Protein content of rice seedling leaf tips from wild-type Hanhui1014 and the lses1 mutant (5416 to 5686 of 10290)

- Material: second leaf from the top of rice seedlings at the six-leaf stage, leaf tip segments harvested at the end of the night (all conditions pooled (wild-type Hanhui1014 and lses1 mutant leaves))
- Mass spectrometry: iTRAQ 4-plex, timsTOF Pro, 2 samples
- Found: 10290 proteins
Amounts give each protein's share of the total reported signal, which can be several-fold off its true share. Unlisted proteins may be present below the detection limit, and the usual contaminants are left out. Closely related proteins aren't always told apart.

| gene or accession | name | amount (ppm) |
| --- | --- | --- |
| A0A0E0GTY4 | Uncharacterized protein | 19 |
| OsI_13554 | Uncharacterized protein | 19 |
| A0A0E0FXK4 | AP-4 complex subunit epsilon | 19 |
| OsI_04915 | AP-4 complex subunit epsilon | 19 |
| Os01g0916200 | AP-4 complex subunit epsilon | 19 |
| OsI_38334 | NADP-dependent oxidoreductase domain-containing protein | 19 |
| A0A0E0JAD6 | NADP-dependent oxidoreductase domain-containing protein | 19 |
| OsI_26746 | Uncharacterized protein | 19 |
| A0A0E0I393 | Pentacotripeptide-repeat region of PRORP domain-containing protein | 19 |
| OJ1634_B10.107 | Os07g0599000 protein | 19 |
| OsJ_25000 | Uncharacterized protein | 19 |
| OsJ_00683 | DUF8003 domain-containing protein | 19 |
| LOC_Os12g29400 | ABA-responsive protein putative expressed | 19 |
| OsI_18108 | Eukaryotic translation initiation factor 3 subunit F | 19 |
| Os05g0104800 | Eukaryotic translation initiation factor 3 subunit F | 19 |
| A0A0E0H8B6 | Eukaryotic translation initiation factor 3 subunit F | 19 |
| Os03g0569900 | Os03g0569900 protein | 19 |
| OsI_05139 | Phosphotransferase | 19 |
| A0A0E0FYL4 | Phosphotransferase | 19 |
| Os09g0375000 | Os09g0375000 protein | 19 |
| OsI_31140 | phosphopyruvate hydratase | 19 |
| OsJ_29149 | phosphopyruvate hydratase | 19 |
| OsJ_10089 | Small nuclear ribonucleoprotein Sm D3 | 19 |
| OsI_10698 | Small nuclear ribonucleoprotein Sm D3 | 19 |
| A0A0E0FZU0 | Small nuclear ribonucleoprotein Sm D3 | 19 |
| Os03g0240800 | Small nuclear ribonucleoprotein Sm D3 | 19 |
| Os02g0102700 | Small nuclear ribonucleoprotein Sm D3 | 19 |
| OsI_05466 | Small nuclear ribonucleoprotein Sm D3 | 19 |
| A0A0E0GBG8 | Small nuclear ribonucleoprotein Sm D3 | 19 |
| OsI_26816 | Uncharacterized protein | 19 |
| A0A0E0HQH1 | Uncharacterized protein | 19 |
| Os07g0608100 | Os07g0608100 protein | 19 |
| OsI_08808 | Organelle RRM domain-containing protein 1, chloroplastic | 19 |
| ORRM1 | Organelle RRM domain-containing protein 1, chloroplastic | 19 |
| A0A0E0GCQ7 | Organelle RRM domain-containing protein 1, chloroplastic | 19 |
| A0A0E0J0M1 | UVR domain-containing protein | 19 |
| CPLC4 | Chaperone protein ClpC4, chloroplastic | 19 |
| PL10A | DEAD-box ATP-dependent RNA helicase 37 | 19 |
| Os04g0662800 | Os04g0662800 protein | 19 |
| OsI_17792 | Uncharacterized protein | 19 |
| A0A0E0H725 | Uncharacterized protein | 19 |
| A0A0E0IGC3 | Proton gradient regulation 5 | 18 |
| OsI_30326 | Uncharacterized protein | 18 |
| Os08g0566600 | Os08g0566600 protein | 18 |
| OsI_21630 | Dirigent protein | 18 |
| A0A0E0J4Y3 | Dirigent protein | 18 |
| Os11g0644700 | Dirigent protein | 18 |
| H0305E08.7 | 60S ribosomal protein L6 | 18 |
| A0A0E0JBS9 | 60S ribosomal protein L6 | 18 |
| A0A0E0IER1 | J domain-containing protein | 18 |
| A0A0E0IER2 | J domain-containing protein | 18 |
| OsI_29937 | J domain-containing protein | 18 |
| OJ1081_B12.119 | DnaJ protein family-like | 18 |
| OsJ_27983 | J domain-containing protein | 18 |
| A0A0E0H2P7 | Uncharacterized protein | 18 |
| OsI_16489 | Uncharacterized protein | 18 |
| Os04g0497600 | OSJNBa0067K08.18 protein | 18 |
| OSIGBa0092E01.10 | OSIGBa0092E01.10 protein | 18 |
| OsJ_04179 | Uncharacterized protein | 18 |
| Os05g0418000 | Guanosine nucleotide diphosphate dissociation inhibitor | 18 |
| A0A0E0HEJ9 | Guanosine nucleotide diphosphate dissociation inhibitor | 18 |
| OsI_19989 | Guanosine nucleotide diphosphate dissociation inhibitor | 18 |
| Os01g0821800 | Methionyl-tRNA synthetase-like protein | 18 |
| A0A0E0FV30 | tRNA-binding domain-containing protein | 18 |
| Os02g0245000 | Os02g0245000 protein | 18 |
| A0A0E0G474 | Splicing factor 3A subunit 1 | 18 |
| OsI_06527 | Splicing factor 3A subunit 1 | 18 |
| A0A0E0IMZ9 | Proteasome subunit alpha type | 18 |
| PAD1 | Proteasome subunit alpha type-7-B | 18 |
| OsJ_08922 | K Homology domain-containing protein | 18 |
| OJ1119_A01.20 | KH domain-containing protein NOVA-like | 18 |
| OsCyp3 | Peptidyl-prolyl cis-trans isomerase | 18 |
| SIP12 | Peptidyl-prolyl cis-trans isomerase | 18 |
| A0A0E0IFT0 | Peptidyl-prolyl cis-trans isomerase | 18 |
| LOC_Os11g33330 | Metallopeptidase family M24 containing protein expressed | 18 |
| OsI_36387 | Xaa-Pro aminopeptidase | 18 |
| MRS2-A | Magnesium transporter MRS2-A, chloroplastic | 18 |
| A0A0E0GRY6 | Magnesium transporter | 18 |
| A0A0E0GRY7 | Magnesium transporter | 18 |
| Os12g0207600 | Os12g0207600 protein | 18 |
| LOC_Os03g40194 | DSBA-like thioredoxin domain containing protein expressed | 18 |
| OsI_12514 | DSBA-like thioredoxin domain-containing protein | 18 |
| Os03g0598900 | Os03g0598900 protein | 18 |
| A0A0E0IVN0 | DSBA-like thioredoxin domain-containing protein | 18 |
| Os03g0700400 | Putative linoleate 9S-lipoxygenase 3 | 18 |
| A0A0E0GSD1 | Lipoxygenase | 18 |
| OsJ_12238 | Lipoxygenase | 18 |
| QS | Quinolinate synthase, chloroplastic | 18 |
| OsJ_06971 | SAM domain-containing protein | 18 |
| OsI_07469 | SAM domain-containing protein | 18 |
| A0A0E0FZ92 | Thioredoxin domain-containing protein | 18 |
| Os01g0963400 | Thioredoxin Y, chloroplastic | 18 |
| OsJ_04864 | Thioredoxin domain-containing protein | 18 |
| A0A0E0GFD0 | Homoserine kinase | 18 |
| OsI_09571 | Homoserine kinase | 18 |
| OsJ_09000 | Homoserine kinase | 18 |
| Os02g0831800 | Os02g0831800 protein | 18 |
| OsI_26851 | Strictosidine synthase conserved region domain-containing protein | 18 |
| UGE-3 | UDP-glucose 4-epimerase 3 | 18 |
| LOC_Os09g35800.1 | UDP-glucose 4-epimerase | 18 |
| OsI_32110 | UDP-glucose 4-epimerase | 18 |
| A0A0E0I376 | Translation initiation factor 5A C-terminal domain-containing protein | 18 |
| A0A0E0I378 | Eukaryotic translation initiation factor 5A | 18 |
| A0A0E0I375 | Translation initiation factor 5A C-terminal domain-containing protein | 18 |
| P0453E05.118 | Eukaryotic translation initiation factor 5A | 18 |
| A0A0E0I377 | Eukaryotic translation initiation factor 5A | 18 |
| OsI_26733 | Eukaryotic translation initiation factor 5A | 18 |
| OsJ_24987 | Eukaryotic translation initiation factor 5A | 18 |
| HCF101 | Fe-S cluster assembly factor HCF101, chloroplastic | 18 |
| P0047B07.116 | Carboxypeptidase | 18 |
| A0A0E0I543 | Carboxypeptidase | 18 |
| Os03g0758400 | 26S proteasome non-ATPase regulatory subunit 10 putative expressed | 18 |
| OsI_13607 | Uncharacterized protein | 18 |
| A0A0E0GU17 | Uncharacterized protein | 18 |
| A0A0E0HJU5 | Nucleoside phosphorylase domain-containing protein | 18 |
| OsI_21350 | Nucleoside phosphorylase domain-containing protein | 18 |
| Os06g0112200 | Methylthioadenosine/S-adenosyl homocysteine nucleosidase | 18 |
| Os02g0654500 | Ubiquitin carboxyl-terminal hydrolase | 18 |
| OsI_08318 | Ubiquitin carboxyl-terminal hydrolase | 18 |
| OsJ_07774 | Ubiquitin carboxyl-terminal hydrolase | 18 |
| OsI_18868 | Nudix hydrolase domain-containing protein | 18 |
| A0A0E0HB13 | Nudix hydrolase domain-containing protein | 18 |
| Os05g0209400 | Os05g0209400 protein | 18 |
| OsJ_20213 | Starch synthase chloroplastic/amyloplastic | 18 |
| SS1 | Soluble starch synthase 1, chloroplastic/amyloplastic | 18 |
| SSI | Starch synthase chloroplastic/amyloplastic | 18 |
| OsI_021017 | Soluble starch synthase 1, chloroplastic/amyloplastic | 18 |
| D3U2H8 | Starch synthase chloroplastic/amyloplastic | 18 |
| A0A0E0IN38 | Phospholipase D | 18 |
| A0A0E0G9Q5 | HTH La-type RNA-binding domain-containing protein | 18 |
| OsI_08024 | La protein 1 | 18 |
| Os02g0610400 | Os02g0610400 protein | 18 |
| A0A0E0GMK8 | Branched-chain-amino-acid aminotransferase-like protein 1 | 18 |
| OsJ_10916 | Branched-chain-amino-acid aminotransferase-like protein 1 | 18 |
| OsI_11647 | Branched-chain-amino-acid aminotransferase-like protein 1 | 18 |
| Os08g0475400 | Os08g0475400 protein | 18 |
| OsI_29586 | Alpha/beta hydrolase fold-3 domain-containing protein | 18 |
| A0A0E0IDB6 | Alpha/beta hydrolase fold-3 domain-containing protein | 18 |
| A0A0E0I5J9 | RRM domain-containing protein | 18 |
| OsJ_25544 | RRM domain-containing protein | 18 |
| P0470D12.143-1 | Putative pre-mRNA splicing factor SF2 | 18 |
| Os07g0673500 | Os07g0673500 protein | 18 |
| B7EZ20 | cDNA clone:001-208-C08 full insert sequence | 18 |
| OsI_38742 | Uncharacterized protein | 18 |
| A0A0E0GMP0 | Uncharacterized protein | 18 |
| LOC_Os12g37650 | Expressed protein | 18 |
| OsI_08819 | Uncharacterized protein | 18 |
| A0A0E0GCR5 | Uncharacterized protein | 18 |
| Os02g0732500 | Os02g0732500 protein | 18 |
| A0A0E0GCR6 | Uncharacterized protein | 18 |
| P0046D03.138 | Os07g0262200 protein | 18 |
| 15 | Mitochondrial+prohibitin+complex+protein+2 | 18 |
| OsI_25575 | Prohibitin | 18 |
| OsI_02910 | non-specific serine/threonine protein kinase | 18 |
| A0A0E0GB13 | non-specific serine/threonine protein kinase | 18 |
| CPK1 | Calcium-dependent protein kinase 1 | 18 |
| A0A0E0IEJ4 | UVR domain-containing protein | 18 |
| OsI_29875 | UVR domain-containing protein | 18 |
| OsI_21161 | Water stress and hypersensitive response domain-containing protein | 18 |
| Os05g0584200 | 'putative late embryogenesis abundant protein LEA14-A | 18 |
| A0A0E0GTE5 | Water stress and hypersensitive response domain-containing protein | 18 |
| A0A0E0G9V1 | Glycolipid transfer protein domain-containing protein | 18 |
| Os02g0622400 | Glycolipid transfer protein-like | 18 |
| A0A0E0G9U8 | Glycolipid transfer protein domain-containing protein | 18 |
| OsI_08122 | Glycolipid transfer protein domain-containing protein | 18 |
| A0A0E0IYZ5 | DYW domain-containing protein | 18 |
| Os11g0482400 | Os11g0482400 protein | 18 |
| OsI_37167 | E1 ubiquitin-activating enzyme | 18 |
| OsJ_16891 | Beta-hexosaminidase | 18 |
| Os05g0115900 | Beta-hexosaminidase | 18 |
| OsI_18203 | Beta-hexosaminidase | 18 |
| Os04g0441900 | Os04g0441900 protein | 18 |
| A0A0E0H188 | Uncharacterized protein | 18 |
| OSJNBa0064D20.9 | OSJNBa0064D20.9 protein | 18 |
| OsI_16024 | Uncharacterized protein | 18 |
| P0076O17.9 | p0076O17.9 protein | 18 |
| A0A0E0H187 | Transmembrane CLPTM1 family protein | 18 |
| OsI_16660 | Phenylalanine ammonia-lyase | 18 |
| Os04g0518400 | Phenylalanine ammonia-lyase | 18 |
| OSIGBa0145M07.14 | Phenylalanine ammonia-lyase | 18 |
| OSJNBa0052F07.24 | Histone-like protein | 18 |
| OsI_13914 | H15 domain-containing protein | 18 |
| A0A0E0GV02 | H15 domain-containing protein | 18 |
| OsI_30604 | Phosphoglycolate phosphatase | 17 |
| B1077E10.18-1 | Phosphoglycolate phosphatase | 17 |
| A0A0E0IH23 | Phosphoglycolate phosphatase | 17 |
| A0A0E0J766 | Nucleoporin autopeptidase | 17 |
| A0A0E0J764 | Nucleoporin autopeptidase | 17 |
| A0A0E0FNS1 | Protein arginine methyltransferase NDUFAF7 | 17 |
| Os01g0588800 | Protein arginine methyltransferase NDUFAF7 | 17 |
| OsI_02631 | Protein arginine methyltransferase NDUFAF7 | 17 |
| A0A0E0FNS2 | Protein arginine methyltransferase NDUFAF7 | 17 |
| OsI_28286 | 3-hydroxyacyl-[acyl-carrier-protein] dehydratase | 17 |
| A0A0E0I6Z8 | 3-hydroxyacyl-[acyl-carrier-protein] dehydratase | 17 |
| Os08g0225000 | Os08g0225000 protein | 17 |
| OsJ_26466 | 3-hydroxyacyl-[acyl-carrier-protein] dehydratase | 17 |
| PRMT6.1 | Probable protein arginine N-methyltransferase 6.1 | 17 |
| Os04g0677066 | Os04g0677066 protein | 17 |
| A0A0E0H7H2 | Methyltransferase domain-containing protein | 17 |
| OSJNBb0111K12.9 | 'putative pentatricopeptide (PPR) repeat-containing protein PF01535' | 17 |
| OsI_04962 | Uncharacterized protein | 17 |
| A0A0E0FXQ0 | Dynamin-type G domain-containing protein | 17 |
| A0A0E0FXQ1 | Uncharacterized protein | 17 |
| B1793G04.8-1 | Os01g0920400 protein | 17 |
| OsJ_04571 | Uncharacterized protein | 17 |
| A0A0E0FZ48 | non-specific serine/threonine protein kinase | 17 |
| A0A0E0FZ49 | non-specific serine/threonine protein kinase | 17 |
| Os06g0485100 | Os06g0485100 protein | 17 |
| OsJ_21389 | Homeobox domain-containing protein | 17 |
| A6MZG8 | NADH cytochrome b5 reductase | 17 |
| Os01g0814900 | NADH-cytochrome b5 reductase | 17 |
| A0A0E0FUV5 | NADH-cytochrome b5 reductase | 17 |
| OsI_04196 | NADH-cytochrome b5 reductase | 17 |
| OsI_09224 | UVR domain-containing protein | 17 |
| Os02g0788500 | Os02g0788500 protein | 17 |
| OSJNBa0054K20.23 | UVR domain-containing protein | 17 |
| A0A0E0FJ28 | 60S acidic ribosomal protein P3 | 17 |
| Os01g0231700 | Os01g0231700 protein | 17 |
| OsI_01022 | 60S acidic ribosomal protein P3 | 17 |
| A0A0E0GU92 | hydroperoxide dehydratase | 17 |
| OsI_13668 | hydroperoxide dehydratase | 17 |
| PRECOCIOUS | hydroperoxide dehydratase | 17 |
| CYP74A1 | Allene oxide synthase 1, chloroplastic | 17 |
| OsJ_12717 | Allene oxide synthase 1, chloroplastic | 17 |
| OsI_32167 | Uncharacterized protein | 17 |
| A0A0E0IMV3 | Uncharacterized protein | 17 |
| A0A0E0IMV4 | Uncharacterized protein | 17 |
| OSJNBb0038F03.5 | Glutamate dehydrogenase | 17 |
| A0A0E0H3S7 | Glutamate dehydrogenase | 17 |
| GDH2 | Glutamate dehydrogenase 2, mitochondrial | 17 |
| Os01g0312500 | Pectinesterase | 17 |
| OsJ_01485 | Pectinesterase | 17 |
| OsI_01594 | Pectinesterase | 17 |
| Os12g0163800 | Os12g0163800 protein | 17 |
| OsJ_35327 | non-specific serine/threonine protein kinase | 17 |
| OsJ_12608 | Cytochrome b5 heme-binding domain-containing protein | 17 |
| A0A0E0GTX5 | Cytochrome b5 heme-binding domain-containing protein | 17 |
| OsI_13549 | Cytochrome b5 heme-binding domain-containing protein | 17 |
| A0A0E0GTX6 | Cytochrome b5 heme-binding domain-containing protein | 17 |
| OsI_28494 | N-acetyltransferase domain-containing protein | 17 |
| A0A0E0HU81 | N-acetyltransferase domain-containing protein | 17 |
| B1015H11.141 | GCN5-related N-acetyltransferase-like | 17 |
| OsI_09736 | Rhomboid-like protein | 17 |
| LOC_Os03g02530 | Rhomboid-like protein | 17 |
| A0A0E0IK28 | Rhomboid-like protein | 17 |
| OsI_18157 | Uncharacterized protein | 17 |
| A0A0E0H8H4 | CR-type domain-containing protein | 17 |
| Os05g0110100 | Os05g0110100 protein | 17 |
| Q94HJ6 | Uncharacterized protein | 17 |
| A0A0E0HHH8 | beta-galactosidase | 17 |
| Os05g0539400 | Beta-galactosidase 8 | 17 |
| OsI_20800 | Beta-galactosidase | 17 |
| A0A0E0HHH7 | beta-galactosidase | 17 |
| Os07g0176900 | Os07g0176900 protein | 17 |
| A0A0E0FRY4 | Glycylpeptide N-tetradecanoyltransferase | 17 |
| OsI_03455 | Glycylpeptide N-tetradecanoyltransferase | 17 |
| Os01g0708100 | Glycylpeptide N-tetradecanoyltransferase | 17 |
| A0A0E0FRY6 | Glycylpeptide N-tetradecanoyltransferase | 17 |
| OsI_31164 | leucine--tRNA ligase | 17 |
| A0A0E0FVX5 | Nucleoporin NSP1-like C-terminal domain-containing protein | 17 |
| OsI_04485 | Nucleoporin NSP1-like C-terminal domain-containing protein | 17 |
| OsJ_04120 | Nucleoporin NSP1-like C-terminal domain-containing protein | 17 |
| A0A0E0HIP6 | Respiratory burst oxidase homolog protein B | 17 |
| P0541C02.19-2 | Aspartic proteinase nepenthesin II-like | 17 |
| OJ1540_H01.13 | Putative chloroplast nucleoid DNA-binding protein | 17 |
| A0A0E0HVG5 | Peptidase A1 domain-containing protein | 17 |
| OsI_24487 | Peptidase A1 domain-containing protein | 17 |
| OsI_09105 | 1-aminocyclopropane-1-carboxylate oxidase 1 | 17 |
| ACO2 | 1-aminocyclopropane-1-carboxylate oxidase | 17 |
| A0A0E0GDE2 | 1-aminocyclopropane-1-carboxylate oxidase 1 | 17 |
| OJ1353_F08.16-1 | 1-aminocyclopropane-1-carboxylate oxidase | 17 |